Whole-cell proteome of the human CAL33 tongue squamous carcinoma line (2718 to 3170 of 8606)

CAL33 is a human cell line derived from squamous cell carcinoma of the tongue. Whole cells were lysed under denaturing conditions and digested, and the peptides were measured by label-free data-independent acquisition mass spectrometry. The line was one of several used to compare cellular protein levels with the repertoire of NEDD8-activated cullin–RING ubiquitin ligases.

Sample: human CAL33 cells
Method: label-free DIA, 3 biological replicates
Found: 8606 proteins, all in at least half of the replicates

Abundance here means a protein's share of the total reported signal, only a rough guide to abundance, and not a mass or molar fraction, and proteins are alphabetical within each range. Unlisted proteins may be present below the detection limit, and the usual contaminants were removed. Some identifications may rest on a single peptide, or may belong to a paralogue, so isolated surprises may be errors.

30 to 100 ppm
AATF, Protein AATF
ABHD12, Lysophosphatidylserine lipase ABHD12
ACAA1, 3-ketoacyl-CoA thiolase, peroxisomal
ACAP2, Arf-GAP with coiled-coil, ANK repeat and PH domain-containing protein 2
ACTB, Actin, cytoplasmic 1
ADAM10, Disintegrin and metalloproteinase domain-containing protein 10
ADPGK, ADP-dependent glucokinase
AFG2A, ATPase family gene 2 protein homolog A
AGL, Glycogen debranching enzyme
AGO2, Protein argonaute-2
AGTRAP, Type-1 angiotensin II receptor-associated protein
AKAP10, A-kinase anchor protein 10, mitochondrial
AKAP13, A-kinase anchor protein 13
ALDH16A1, Aldehyde dehydrogenase family 16 member A1
ALG5, Dolichyl-phosphate beta-glucosyltransferase
ALG9, Alpha-1,2-mannosyltransferase ALG9
AMMECR1, Nuclear protein AMMECR1
ANKFY1, Rabankyrin-5
ANKRD28, Serine/threonine-protein phosphatase 6 regulatory ankyrin repeat subunit A
ANKS1A, Ankyrin repeat and SAM domain-containing protein 1A
ANTXR2, Anthrax toxin receptor 2
ARL1, ADP-ribosylation factor-like protein 1
ARL8B, ADP-ribosylation factor-like protein 8B
ARMC1, Armadillo repeat-containing protein 1
ASAP1, Arf-GAP with SH3 domain, ANK repeat and PH domain-containing protein 1
ASCC2, Activating signal cointegrator 1 complex subunit 2
ATPAF1, ATP synthase mitochondrial F1 complex assembly factor 1
AURKA, Aurora kinase A
BAD, Bcl2-associated agonist of cell death
BIRC6, Dual E2 ubiquitin-conjugating enzyme/E3 ubiquitin-protein ligase BIRC6
BMS1, Ribosome biogenesis protein BMS1 homolog
BOD1, Biorientation of chromosomes in cell division protein 1
BRD2, Bromodomain-containing protein 2
BRI3BP, BRI3-binding protein
CAMK2G, Calcium/calmodulin-dependent protein kinase type II subunit gamma
CAMK4, Calcium/calmodulin-dependent protein kinase type IV
CAMSAP2, Calmodulin-regulated spectrin-associated protein 2
CBX1, Chromobox protein homolog 1
CCDC137, Coiled-coil domain-containing protein 137
CCNT1, Cyclin-T1
CCS, Copper chaperone for superoxide dismutase
CD47, Leukocyte surface antigen CD47
CD81, CD81 antigen
CD82, CD82 antigen
CDC123, Translation initiation factor eIF2 assembly protein
CDC42EP4, Cdc42 effector protein 4
CDK5, Cyclin-dependent kinase 5
CDK7, Cyclin-dependent kinase 7
CDK9, Cyclin-dependent kinase 9
CDKN2AIPNL, CDKN2AIP N-terminal-like protein
CEBPB, CCAAT/enhancer-binding protein beta
CENPF, Centromere protein F
CEP43, Centrosomal protein 43
CFAP157, Cilia- and flagella-associated protein 157
CFAP36, Cilia- and flagella-associated protein 36
CHD1, Chromodomain-helicase-DNA-binding protein 1
CHMP1B, Charged multivesicular body protein 1b
CHTOP, Chromatin target of PRMT1 protein
CIAO2B, Cytosolic iron-sulfur assembly component 2B
CIP2A, Protein CIP2A
CKS1B, Cyclin-dependent kinases regulatory subunit 1
CLDND1, Claudin domain-containing protein 1
CLIP1, CAP-Gly domain-containing linker protein 1
CLPB, Mitochondrial disaggregase
CLPTM1L, Lipid scramblase CLPTM1L
CMAS, N-acylneuraminate cytidylyltransferase
COA6, Cytochrome c oxidase assembly factor 6 homolog
COG4, Conserved oligomeric Golgi complex subunit 4
CPSF3, Cleavage and polyadenylation specificity factor subunit 3
CPT1A, Carnitine O-palmitoyltransferase 1, liver isoform
CRNKL1, Crooked neck-like protein 1
CRTAP, Cartilage-associated protein
CTBP2, C-terminal-binding protein 2
CTNNBIP1, Beta-catenin-interacting protein 1
CUL4B, Cullin 4B, isoform CRA_e
CUSTOS, Protein CUSTOS
CXADR, Coxsackievirus and adenovirus receptor
CYP51A1, Lanosterol 14-alpha demethylase
DCAF13, DDB1- and CUL4-associated factor 13
DCK, Deoxycytidine kinase
DDR1, Epithelial discoidin domain-containing receptor 1
DDX20, Probable ATP-dependent RNA helicase DDX20
DERPC, Decreased expression in renal and prostate cancer protein
DHX30, ATP-dependent RNA helicase DHX30
DIS3, Exosome complex exonuclease RRP44
DLGAP4, Disks large-associated protein 4
DLGAP5, Disks large-associated protein 5
DMAC1, Distal membrane-arm assembly complex protein 1
DMPK, Myotonin-protein kinase
DNAJA4, DnaJ homolog subfamily A member 4
DNAJB2, DnaJ homolog subfamily B member 2
DNAJC17, DnaJ homolog subfamily C member 17
DNAJC5, DnaJ homolog subfamily C member 5
DOCK4, Dedicator of cytokinesis protein 4
DOCK7, Dedicator of cytokinesis protein 7
DRG2, Developmentally-regulated GTP-binding protein 2
DYNLT1, Dynein light chain Tctex-type 1
EARS2, Nondiscriminating glutamyl-tRNA synthetase EARS2, mitochondrial
EFNB1, Ephrin-B1
EHMT1, Histone-lysine N-methyltransferase EHMT1
EI24, Etoposide-induced protein 2.4 homolog
EIF2D, Eukaryotic translation initiation factor 2D
EIF4G3, Eukaryotic translation initiation factor 4 gamma 3
ELOVL1, Very long chain fatty acid elongase 1
EMC4, ER membrane protein complex subunit 4
EML2, Echinoderm microtubule-associated protein-like 2
EML4, Echinoderm microtubule-associated protein-like 4
EPHB2, Ephrin type-B receptor 2
EPHB4, Ephrin type-B receptor 4
EPN2, Epsin-2
ERGIC3, Endoplasmic reticulum-Golgi intermediate compartment protein 3
EXOC1, Exocyst complex component 1
EXOC2, Exocyst complex component 2
EXOC3, Exocyst complex component 3
EXOC5, Exocyst complex component 5
EXOSC1, Exosome complex component CSL4
EXOSC4, Exosome complex component RRP41
EXOSC5, Exosome complex component RRP46
EXOSC7, Exosome complex component RRP42
EXOSC8, Exosome complex component RRP43
EXOSC9, Exosome complex component RRP45
FAM136A, Protein FAM136A
FAM76B, Protein FAM76B
FAM98B, Protein FAM98B
FANCI, Fanconi anemia group I protein
FAT2, Protocadherin Fat 2
FLYWCH2, FLYWCH family member 2
FRRS1, Ferric-chelate reductase 1
FXN, Frataxin, mitochondrial
FYTTD1, UAP56-interacting factor
FZD6, Frizzled-6
GID8, Glucose-induced degradation protein 8 homolog
GLYR1, Cytokine-like nuclear factor N-PAC
GMPPA, Mannose-1-phosphate guanylyltransferase regulatory subunit alpha
GNA11, Guanine nucleotide-binding protein subunit alpha-11
GNS, N-acetylglucosamine-6-sulfatase
GOLGA3, Golgin subfamily A member 3
GOSR2, Golgi SNAP receptor complex member 2
GRK2, Beta-adrenergic receptor kinase 1
GRN, Progranulin
GSN, Gelsolin
GTF2B, Transcription initiation factor IIB
GTF3C2, General transcription factor 3C polypeptide 2
GTPBP10, GTP-binding protein 10
GTPBP3, 5-taurinomethyluridine-[tRNA] synthase subunit GTPB3, mitochondrial
HAUS8, HAUS augmin-like complex subunit 8
HDAC1, Histone deacetylase 1
HDHD5, Haloacid dehalogenase-like hydrolase domain-containing 5
HIBCH, 3-hydroxyisobutyryl-CoA hydrolase, mitochondrial
HLA-A, HLA class I histocompatibility antigen, A alpha chain
HNRNPLL, Heterogeneous nuclear ribonucleoprotein L-like
HSPA1L, Heat shock 70 kDa protein 1-like
HSPB8, Heat shock protein beta-8
IAH1, Isoamyl acetate-hydrolyzing esterase 1 homolog
IBA57, Iron-sulfur cluster assembly factor IBA57, mitochondrial
IGF2R, Cation-independent mannose-6-phosphate receptor
IPO11, Importin-11
IRF2BPL, Probable E3 ubiquitin-protein ligase IRF2BPL
IST1, IST1 homolog
ITCH, E3 ubiquitin-protein ligase Itchy homolog
ITPR3, Inositol 1,4,5-trisphosphate-gated calcium channel ITPR3
ITSN1, Intersectin-1
JUNB, Transcription factor JunB
JUND, Transcription factor JunD
KBTBD12, Kelch repeat and BTB domain-containing protein 12
KCTD12, BTB/POZ domain-containing protein KCTD12
KDM4A, Lysine-specific demethylase 4A
KIAA2013, Uncharacterized protein KIAA2013
KIF21B, Kinesin-like protein KIF21B
KMT2C, Histone-lysine N-methyltransferase 2C
KRI1, Protein KRI1 homolog
LAMA5, Laminin subunit alpha-5
LAMB1, Laminin subunit beta-1
LAMB3, Laminin subunit beta-3
LAS1L, Ribosomal biogenesis protein LAS1L
LEMD3, Inner nuclear membrane protein Man1
LIMK2, LIM domain kinase 2
LMF2, Lipase maturation factor 2
LNPK, Endoplasmic reticulum junction formation protein lunapark
LPCAT2, Lysophosphatidylcholine acyltransferase 2
LRRC8A, Volume-regulated anion channel subunit LRRC8A
LRRK1, Leucine-rich repeat serine/threonine-protein kinase 1
LSM4, U6 snRNA-associated Sm-like protein LSm4
LTN1, E3 ubiquitin-protein ligase listerin
LYAR, Cell growth-regulating nucleolar protein
LYN, Tyrosine-protein kinase Lyn
MAD1L1, Mitotic spindle assembly checkpoint protein MAD1
MAGT1, Dolichyl-diphosphooligosaccharide--protein glycosyltransferase subunit MAGT1
MAN2B1, Lysosomal alpha-mannosidase
MAP4K4, Mitogen-activated protein kinase kinase kinase kinase 4
MAPK1IP1L, MAPK-interacting and spindle-stabilizing protein-like
MAZ, Myc-associated zinc finger protein
MCAT, Malonyl-CoA-acyl carrier protein transacylase, mitochondrial
MCU, Calcium uniporter protein, mitochondrial
METTL16, RNA N(6)-adenosine-methyltransferase METTL16
METTL3, N(6)-adenosine-methyltransferase catalytic subunit METTL3
MGST2, Microsomal glutathione S-transferase 2
MGST3, Glutathione S-transferase 3, mitochondrial
MMP14, Matrix metalloproteinase-14
MOCS2, Molybdopterin synthase catalytic subunit
MORC2, ATPase MORC2
MPHOSPH10, U3 small nucleolar ribonucleoprotein protein MPP10
MROH1, Maestro heat-like repeat-containing protein family member 1
MRPL16, Large ribosomal subunit protein uL16m
MRPL28, Large ribosomal subunit protein bL28m
MRPL34, Large ribosomal subunit protein bL34m
MRPL48, Large ribosomal subunit protein mL48
MRPL54, Large ribosomal subunit protein mL54
MRPL55, Large ribosomal subunit protein mL55
MRPS10, Small ribosomal subunit protein uS10m
MRPS18B, Small ribosomal subunit protein mS40
MRPS35, Small ribosomal subunit protein mS35
MRPS7, Small ribosomal subunit protein uS7m
MSL1, Male-specific lethal 1 homolog
MT-CO1, Cytochrome c oxidase subunit 1
MTG1, Mitochondrial ribosome-associated GTPase 1
MTX1, Metaxin-1
MVK, Mevalonate kinase
MYCBP2, E3 ubiquitin-protein ligase MYCBP2
NAA20, N-alpha-acetyltransferase 20
NBN, Nibrin
NCAPD3, Condensin-2 complex subunit D3
NCBP2, Nuclear cap-binding protein subunit 2
NCOA3, Nuclear receptor coactivator 3
NCOR1, Nuclear receptor corepressor 1
NDE1, Nuclear distribution protein nudE homolog 1
NDUFA11, NADH dehydrogenase [ubiquinone] 1 alpha subcomplex subunit 11
NDUFA5, NADH dehydrogenase [ubiquinone] 1 alpha subcomplex subunit 5
NDUFAF3, NADH dehydrogenase [ubiquinone] 1 alpha subcomplex assembly factor 3
NDUFB1, NADH dehydrogenase [ubiquinone] 1 beta subcomplex subunit 1
NDUFB3, NADH dehydrogenase [ubiquinone] 1 beta subcomplex subunit 3
NDUFB7, NADH dehydrogenase [ubiquinone] 1 beta subcomplex subunit 7
NDUFS7, NADH dehydrogenase [ubiquinone] iron-sulfur protein 7, mitochondrial
NDUFV3, NADH dehydrogenase [ubiquinone] flavoprotein 3, mitochondrial
NECTIN1, Nectin-1
NELFCD, Negative elongation factor C/D
NKTR, NK-tumor recognition protein
NNMT, Nicotinamide N-methyltransferase
NOC4L, Nucleolar complex protein 4 homolog
NOL11, Nucleolar protein 11
NRDE2, Nuclear exosome regulator NRDE2
NSA2, Ribosome biogenesis protein NSA2 homolog
NSD2, Histone-lysine N-methyltransferase NSD2
NSMCE1, Non-structural maintenance of chromosomes element 1 homolog
NSUN5, 28S rRNA (cytosine-C(5))-methyltransferase
NUCB1, Nucleobindin-1
NUCKS1, Nuclear ubiquitous casein and cyclin-dependent kinase substrate 1
NUDT16, U8 snoRNA-decapping enzyme
NUMB, Protein numb homolog
NUP107, Nuclear pore complex protein Nup107
NUP37, Nucleoporin Nup37
NUP88, Nuclear pore complex protein Nup88
NVL, Nuclear valosin-containing protein-like
NXF1, Nuclear RNA export factor 1
OGT, UDP-N-acetylglucosamine--peptide N-acetylglucosaminyltransferase 110 kDa subunit
ORC4, Origin recognition complex subunit 4
OSBPL11, Oxysterol-binding protein-related protein 11
OTUD4, OTU domain-containing protein 4
OTUD6B, Deubiquitinase OTUD6B
OTULIN, Ubiquitin thioesterase otulin
PATL1, Protein PAT1 homolog 1
PCDH7, Protocadherin-7
PCYT2, Ethanolamine-phosphate cytidylyltransferase
PDCD4, Programmed cell death protein 4
PDE12, 2',5'-phosphodiesterase 12
PDE6D, Retinal rod rhodopsin-sensitive cGMP 3',5'-cyclic phosphodiesterase subunit delta
PDF, Peptide deformylase, mitochondrial
PEDS1, Plasmanylethanolamine desaturase 1
PFKFB2, 6-phosphofructo-2-kinase/fructose-2,6-bisphosphatase 2
PHC3, Polyhomeotic-like protein 3
PHF14, PHD finger protein 14
PHIP, PH-interacting protein
PHPT1, 14 kDa phosphohistidine phosphatase
PIGT, GPI-anchor transamidase component PIGT
PLCG1, 1-phosphatidylinositol 4,5-bisphosphate phosphodiesterase gamma-1
PLEKHF1, Pleckstrin homology domain-containing family F member 1
PLOD2, Procollagen-lysine,2-oxoglutarate 5-dioxygenase 2
PLXNB2, Plexin-B2
PMVK, Phosphomevalonate kinase
PNPO, Pyridoxine-5'-phosphate oxidase
PODXL, Podocalyxin
POLA1, DNA polymerase alpha catalytic subunit
POLDIP3, Polymerase delta-interacting protein 3
POLR1D, DNA-directed RNA polymerases I and III subunit RPAC2
POLR1E, DNA-directed RNA polymerase I subunit RPA49
POLR2A, DNA-directed RNA polymerase II subunit RPB1
POLR2G, DNA-directed RNA polymerase II subunit RPB7
POLR2I, DNA-directed RNA polymerase II subunit RPB9
PPAT, Amidophosphoribosyltransferase
PPFIA1, Liprin-alpha-1
PPIL3, Peptidyl-prolyl cis-trans isomerase-like 3
PPP2R5E, Serine/threonine-protein phosphatase 2A 56 kDa regulatory subunit epsilon isoform
PRCC, Proline-rich protein PRCC
PRIM2, DNA primase large subunit
PRMT3, Protein arginine N-methyltransferase 3
PRRC1, Protein PRRC1
PRRC2A, Protein PRRC2A
PTGS1, Prostaglandin G/H synthase 1
PTPN12, Tyrosine-protein phosphatase non-receptor type 12
PTPN6, Tyrosine-protein phosphatase non-receptor type 6
PTPRF, Receptor-type tyrosine-protein phosphatase F
PXK, PX domain-containing protein kinase-like protein
PYROXD1, Pyridine nucleotide-disulfide oxidoreductase domain-containing protein 1
QSOX2, Sulfhydryl oxidase 2
RAB13, Ras-related protein Rab-13
RAB32, Ras-related protein Rab-32
RABGAP1, Rab GTPase-activating protein 1
RABIF, Guanine nucleotide exchange factor MSS4
RAD21, Double-strand-break repair protein rad21 homolog
RBBP9, Serine hydrolase RBBP9
RBM27, RNA-binding protein 27
RBM47, RNA-binding protein 47
RBM7, RNA-binding protein 7
RELA, Transcription factor p65
REPS1, RalBP1-associated Eps domain-containing protein 1
REXO2, Oligoribonuclease, mitochondrial
RHOT2, Mitochondrial Rho GTPase 2
RICTOR, Rapamycin-insensitive companion of mTOR
RIDA, 2-iminobutanoate/2-iminopropanoate deaminase
RNASEH2C, Ribonuclease H2 subunit C
RNPS1, RNA-binding protein with serine-rich domain 1
RRP7A, Ribosomal RNA-processing protein 7 homolog A
RRP9, U3 small nucleolar RNA-interacting protein 2
RSU1, Ras suppressor protein 1
RTF1, RNA polymerase-associated protein RTF1 homolog
RTKN, Rhotekin
RUFY1, RUN and FYVE domain-containing protein 1
RUSC2, AP-4 complex accessory subunit RUSC2
SAAL1, Protein SAAL1
SCAF11, Protein SCAF11
SCAMP1, Secretory carrier-associated membrane protein 1
SCAMP4, Secretory carrier-associated membrane protein 4
SCFD1, Sec1 family domain-containing protein 1
SCYL1, N-terminal kinase-like protein
SDHC, Succinate dehydrogenase cytochrome b560 subunit, mitochondrial
SEC24D, Protein transport protein Sec24D
SELENBP1, Methanethiol oxidase
SELENOF, Selenoprotein F
SELL, L-selectin
SEPTIN3, Neuronal-specific septin-3
SERINC1, Serine incorporator 1
SERPINB2, Plasminogen activator inhibitor 2
SHC1, SHC-transforming protein 1
SLBP, Histone RNA hairpin-binding protein
SLC19A1, Reduced folate transporter
SLC1A4, Neutral amino acid transporter A
SLC25A10, Mitochondrial dicarboxylate carrier
SLC29A1, Equilibrative nucleoside transporter 1
SMAP, Small acidic protein
SMARCA4, SWI/SNF-related matrix-associated actin-dependent regulator of chromatin subfamily A member 4
SMARCD2, SWI/SNF-related matrix-associated actin-dependent regulator of chromatin subfamily D member 2
SNX17, Sorting nexin-17
SNX5, Sorting nexin-5
SNX9, Sorting nexin-9
SOAT1, Sterol O-acyltransferase 1
SOWAHC, Ankyrin repeat domain-containing protein SOWAHC
SPC25, Kinetochore protein Spc25
SPRYD4, SPRY domain-containing protein 4
SQLE, Squalene monooxygenase
SRPK1, SRSF protein kinase 1
SSU72, RNA polymerase II subunit A C-terminal domain phosphatase SSU72
STAG1, Cohesin subunit SA-1
STAG2, Cohesin subunit SA-2
STAM2, Signal transducing adapter molecule 2
STAMBP, STAM-binding protein
STK4, Serine/threonine-protein kinase 4
STX4, Syntaxin-4
STX6, Syntaxin-6
SUCLG2, Succinate--CoA ligase [GDP-forming] subunit beta, mitochondrial
SULT1A3/SULT1A4, Sulfotransferase 1A3
SURF2, Surfeit locus protein 2
SUSD5, Sushi domain-containing protein 5
SYNE3, Nesprin-3
SZRD1, SUZ RNA-binding domain-containing
TACC2, Transforming acidic coiled-coil-containing protein 2
TACC3, Transforming acidic coiled-coil-containing protein 3
TAF9, Transcription initiation factor TFIID subunit 9
TBC1D23, TBC1 domain family member 23
TBC1D2B, TBC1 domain family member 2B
TBCC, Tubulin-specific chaperone C
TBL2, Transducin beta-like protein 2
TFB1M, Dimethyladenosine transferase 1, mitochondrial
THEM6, Protein THEM6
TIMM10, Mitochondrial import inner membrane translocase subunit Tim10
TIMMDC1, Complex I assembly factor TIMMDC1, mitochondrial
TJP1, Tight junction protein 1 (Zona occludens 1), isoform CRA_a
TKFC, Triokinase/FMN cyclase
TLE3, Transducin-like enhancer protein 3
TMED5, Transmembrane emp24 domain-containing protein 5
TMEM11, Transmembrane protein 11, mitochondrial
TMEM179B, Transmembrane protein 179B
TMEM214, Transmembrane protein 214
TMEM70, Transmembrane protein 70, mitochondrial
TMUB1, Transmembrane and ubiquitin-like domain-containing protein 1
TNFRSF21, Tumor necrosis factor receptor superfamily member 21
TNK1, Non-receptor tyrosine-protein kinase TNK1
TOE1, Target of EGR1 protein 1
TP53RK, EKC/KEOPS complex subunit TP53RK
TPM2, Tropomyosin beta chain
TRAT1, T-cell receptor-associated transmembrane adapter 1
TRIM47, E3 ubiquitin-protein ligase TRIM47
TRIOBP, TRIO and F-actin-binding protein
TRMT1, tRNA (guanine(26)-N(2))-dimethyltransferase
TSEN34, tRNA-splicing endonuclease subunit Sen34
TSPAN15, Tetraspanin-15
TSSC4, U5 small nuclear ribonucleoprotein TSSC4
TUBGCP2, Gamma-tubulin complex component 2
TXNDC9, Thioredoxin domain-containing protein 9
TXNRD2, Thioredoxin reductase 2, mitochondrial
TYMP, Thymidine phosphorylase
UBA3, NEDD8-activating enzyme E1 catalytic subunit
UBA5, Ubiquitin-like modifier-activating enzyme 5
UBE2B, Ubiquitin-conjugating enzyme E2 B
UBE3A, Ubiquitin-protein ligase E3A
UBE3C, Ubiquitin-protein ligase E3C
UBE4A, Ubiquitin conjugation factor E4 A
UBL4A, Ubiquitin-like protein 4A
UBQLN2, Ubiquilin-2
UBQLN4, Ubiquilin-4
UBR2, E3 ubiquitin-protein ligase UBR2
UBR7, Putative E3 ubiquitin-protein ligase UBR7
UBXN6, UBX domain-containing protein 6
UFL1, E3 UFM1-protein ligase 1
UNC13C, Protein unc-13 homolog C
UNG, Uracil-DNA glycosylase
USP15, Ubiquitin carboxyl-terminal hydrolase 15
USP24, Ubiquitin carboxyl-terminal hydrolase 24
USP8, Ubiquitin carboxyl-terminal hydrolase 8
USP9Y, Ubiquitin carboxyl-terminal hydrolase 9Y
UTP4, U3 small nucleolar RNA-associated protein 4 homolog
VAMP8, Vesicle-associated membrane protein 8
VCPIP1, Deubiquitinating protein VCPIP1
VMA21, Vacuolar ATPase assembly integral membrane protein VMA21
VPS13C, Intermembrane lipid transfer protein VPS13C
VPS52, Vacuolar protein sorting-associated protein 52 homolog
WASH3P/WASH2P, Putative WAS protein family homolog 3
WASHC3, WASH complex subunit 3
WASL, Actin nucleation-promoting factor WASL
WDHD1, WD repeat and HMG-box DNA-binding protein 1
WDR55, WD repeat-containing protein 55
WDR75, WD repeat-containing protein 75
XAB2, Pre-mRNA-splicing factor SYF1
XPO4, Exportin-4
XPOT, Exportin-T
YAP1, Transcriptional coactivator YAP1
YIPF4, Protein YIPF4
YIPF5, Protein YIPF5
YTHDC1, YTH domain-containing protein 1
ZAP70, Tyrosine-protein kinase ZAP-70
ZC3H11A, Zinc finger CCCH domain-containing protein 11A
ZNF135, Zinc finger protein 135
ZNF598, E3 ubiquitin-protein ligase ZNF598
ZNG1A, Zinc-regulated GTPase metalloprotein activator 1A